MPRIP (Myosin phosphatase Rho-interacting protein), Chlorocebus sabaeus

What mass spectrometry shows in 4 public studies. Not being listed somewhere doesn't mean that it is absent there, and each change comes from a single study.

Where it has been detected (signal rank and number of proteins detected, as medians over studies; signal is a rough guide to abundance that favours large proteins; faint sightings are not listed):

Vero E6 cells  #1900 of 5100 (2 studies, 1700 to 2100)
Vero E6 cells (Chlorocebus sabaeus with Severe acute respiratory syndrome coronavirus 2)  #1900 of 4400 (3 studies, 1900 to 2300)
COS-7 cells  #2600 of 7900 (1 study)